# Caenorhabditis elegans pmt-2 Phosphoethanolamine N-methyltransferase 2

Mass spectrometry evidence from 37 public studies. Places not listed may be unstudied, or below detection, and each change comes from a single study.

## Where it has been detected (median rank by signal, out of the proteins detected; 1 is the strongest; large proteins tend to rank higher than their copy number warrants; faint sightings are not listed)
- gravid adult — #34 of 3400 (1 study)
- whole animal — #86 of 4700 (4 studies, 53 to 120)
- whole body — #120 of 4700 (11 studies, middle half 87 to 170)
- whole organism — #140 of 4100 (6 studies, 66 to 150)
- gonad — #130 of 2500 (1 study)
- young adult — #150 of 3000 (4 studies, 72 to 210)
- larva — #160 of 3300 (1 study)
- adult worm — #150 of 2100 (1 study)
- intestine — #160 of 2100 (1 study)
- L4 larva — #220 of 3800 (2 studies, 170 to 270)
- dauer larva — #290 of 3100 (1 study)
- whole body (Caenorhabditis elegans with Salmonella enterica) — #120 of 320 (1 study)
- germline — #300 of 720 (1 study)
- whole worm — #460 of 1400 (1 study)
- embryo — #850 of 1900 (1 study)

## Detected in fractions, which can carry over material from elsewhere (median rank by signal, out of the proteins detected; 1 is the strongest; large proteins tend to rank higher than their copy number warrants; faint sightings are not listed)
- whole-animal lysate, soluble fraction — #57 of 4000 (1 study)
- whole animal, insoluble fraction — #94 of 3900 (1 study)
- whole-animal lysate, insoluble fraction — #190 of 2700 (1 study)
- whole animal, polysomes — #370 of 2900 (1 study)
- L4 larva, mitochondria — #580 of 5900 (1 study)

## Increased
- L3 larvae (exiting dauer) vs dauer larvae, in whole daf-2(e1370) mutant Caenorhabditis elegans larvae: 2.5-fold (n=3)

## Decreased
- adult day 10 vs adult day 1, in single whole adult Caenorhabditis elegans worms: 3.2-fold (n=10)
- adult day 10 vs adult day 5, in single whole adult Caenorhabditis elegans worms: 3.7-fold (n=10)
- UV-B (60 mJ/cm2, 6 h) vs mock treatment, in whole L1 larvae of Caenorhabditis elegans (wild type N2): 1.9-fold (n=5)
- UV-B (60 mJ/cm2, 6 h) vs mock treatment, in whole L1 larvae of Caenorhabditis elegans lin-52(n771) mutants: 1.9-fold (n=5)
- day 6 vs day 0, wild type, in insoluble protein aggregates from Caenorhabditis elegans: 4.9-fold (n=3)
- day 15 vs day 1 of adulthood, wild type, in whole adult C. elegans worms: 3.1-fold (n=4)
- ncl-1 RNAi vs control RNAi at adult day 2, in whole adult Caenorhabditis elegans worms fed E. coli HT115: 1.8-fold (n=5)
- adult day 12 vs adult day 2, both control RNAi, in whole adult Caenorhabditis elegans worms fed E. coli HT115: 3.4-fold (n=5)
- 200 µg/mL silica nanoparticles vs water mock control, in whole 4-day-old adult Caenorhabditis elegans EG1285 unc-47p::GFP GABAergic reporter worms: 2.5-fold (n=6)

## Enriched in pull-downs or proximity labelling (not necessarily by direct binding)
- PID-1 immunoprecipitation from wild type vs from pid-1 mutant, in anti-PID-1 immunoprecipitations from nongravid adult Caenorhabditis elegans extracts: 2.8-fold (n=4)
- Hsp16.2 pull-down vs pre-immune serum control, at 20 °C, in antiserum co-immunoprecipitations from lysate of mixed-stage Caenorhabditis elegans worms: 2.3-fold (n=3)